## TG 18:0_36:2

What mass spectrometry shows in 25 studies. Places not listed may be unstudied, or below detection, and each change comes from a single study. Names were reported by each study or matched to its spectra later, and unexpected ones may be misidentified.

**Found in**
• blood plasma (Homo sapiens): 4 studies
• liver (Mus musculus): 2 studies
• blood plasma (Mus musculus): 2 studies
• blood serum (Bos taurus): 1 study
• blood serum (Homo sapiens): 1 study
• adipose stem cells (Homo sapiens): 1 study
• umbilical cord blood plasma (Homo sapiens): 1 study
• MCF-7 cells (Homo sapiens): 1 study
• T-47D cells (Homo sapiens): 1 study
• A549 cells (Homo sapiens): 1 study
• T3M4 cells (Homo sapiens): 1 study
• iPSC-derived microglia (Homo sapiens): 1 study
• HEK293 cells (Homo sapiens): 1 study
• microglia (Homo sapiens): 1 study
• bone marrow-derived macrophages (Mus musculus): 1 study
• liver tumor (Mus musculus): 1 study
• pancreatic tumor cancer cells (Mus musculus): 1 study
• brain (Mus musculus): 1 study
• microglia (Mus musculus): 1 study
• cortex (Mus musculus): 1 study
• white adipose tissue (Myotis lucifugus): 1 study

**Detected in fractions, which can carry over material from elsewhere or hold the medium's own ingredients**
• SH-SY5Y cells, endolysosomes (Homo sapiens): 1 study

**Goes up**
• long-chain triglyceride ketogenic diet vs control diet, in plasma of mice bearing A375 human melanoma xenografts: 5.5x (n=11)
• LCT-MCT ketogenic diet vs control diet, in plasma of mice bearing A375 human melanoma xenografts: 5.3x (n=10)
• long-chain triglyceride ketogenic diet vs control diet, in plasma of mice bearing WM3000 human melanoma xenografts: 3.9x (n=12)
• LCT-MCT ketogenic diet vs control diet, in plasma of mice bearing WM3000 human melanoma xenografts: 4.2x (n=12); this study has 3 more such comparisons
• streptozotocin-induced diabetes (16 weeks) vs non-diabetic vehicle, in blood plasma of adult male FVB/NJ mice: 7.3x (n=6)
• acetylated LDL preload vs untreated, in bone marrow-derived macrophages from male C57BL/6J mice: 10x (n=4)
• TLR3 ligand (48 h) vs untreated, in bone marrow-derived macrophages from male C57BL/6J mice: 16x (n=4)
• TLR4 ligand (48 h) vs untreated, in bone marrow-derived macrophages from male C57BL/6J mice: 33x (n=4)
• TLR7 ligand (48 h) vs untreated, in bone marrow-derived macrophages from male C57BL/6J mice: 2.5x (n=4); this study has 4 more such comparisons
• TLR3 ligand (24 h) vs untreated, in bone marrow-derived macrophages differentiated in culture from C57BL/6J mice: 2.5x (n=4)
• TLR4 ligand (24 h) vs untreated, in bone marrow-derived macrophages differentiated in culture from C57BL/6J mice: 2.5x (n=4)
• TLR2 ligand (48 h) vs untreated, in bone marrow-derived macrophages differentiated in culture from C57BL/6J mice: 1.7x (n=4)
• TLR3 ligand (48 h) vs untreated, in bone marrow-derived macrophages differentiated in culture from C57BL/6J mice: 10x (n=4); this study has 3 more such comparisons
• TLR2 ligand (48 h) vs untreated, wild type, in bone marrow-derived macrophages from C57BL/6J mice: 2.3x (n=4)
• TLR3 ligand (48 h) vs untreated, wild type, in bone marrow-derived macrophages from C57BL/6J mice: 7.4x (n=3)
• TLR4 ligand (48 h) vs untreated, wild type, in bone marrow-derived macrophages from C57BL/6J mice: 11x (n=4)
• TLR2 ligand (48 h) vs untreated, TRIF knockout, in bone marrow-derived macrophages from C57BL/6J mice: 1.9x (n=4)
• TLR4 ligand (48 h) vs untreated, TRIF knockout, in bone marrow-derived macrophages from C57BL/6J mice: 4.3x (n=3)
• TLR2 ligand (48 h) vs untreated, in bone marrow-derived macrophages from C57BL/6J mice: 2.1x (n=4)
• TLR3 ligand (48 h) vs untreated, in bone marrow-derived macrophages from C57BL/6J mice: 20x (n=4)
• TLR4 ligand (48 h) vs untreated, in bone marrow-derived macrophages from C57BL/6J mice: 11x (n=4)
• TLR7 ligand (48 h) vs untreated, in bone marrow-derived macrophages from C57BL/6J mice: 7.3x (n=4); this study has 2 more such comparisons
• TLR3 ligand vs untreated, in bone marrow-derived macrophages from C57BL/6J mice, wild-type: 6.3x (n=4)
• TLR4 ligand vs untreated, in bone marrow-derived macrophages from C57BL/6J mice, wild-type: 3.8x (n=4)
• TLR4 ligand plus interferon-gamma vs untreated, in bone marrow-derived macrophages from C57BL/6J mice, wild-type: 7.6x (n=4)
• TLR4 ligand vs untreated, in IFNAR knockout cells, in bone marrow-derived macrophages from C57BL/6J mice, IFNAR knockout: 1.7x (n=4)
• TLR4 ligand plus interferon-gamma vs untreated, in IFNAR knockout cells, in bone marrow-derived macrophages from C57BL/6J mice, IFNAR knockout: 6.5x (n=4)
• high fat diet vs control diet, both PBS injected, in liver of adult male C57BL/6N mice: 12x (n=4)
• chronic 10% CCl4 vs olive oil control, in liver of adult male mice: 3.4x (n=6)
• giredestrant (7 days) vs DMSO, in human MCF-7 breast cancer cells: 1.8x (n=4)
• giredestrant (1 nM, 7 days) vs DMSO, in human MCF-7 breast cancer cells: 1.9x (n=4)
• palbociclib (200 nM, 7 days) vs DMSO, in human MCF-7 breast cancer cells: 2.2x (n=4)
• giredestrant plus palbociclib (7 days) vs DMSO, in human MCF-7 breast cancer cells: 5.1x (n=4)

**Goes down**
• doxycycline vs no doxycycline, luciferase construct, in human A549 lung cancer cells with doxycycline-inducible NRF2 shRNA and rescue construct: 1.6x (n=4)
• giredestrant (1 nM, 7 days) vs DMSO, in human T-47D breast cancer cells: 1.7x (n=4)
• giredestrant plus palbociclib (7 days) vs DMSO, in human T-47D breast cancer cells: 2.1x (n=4)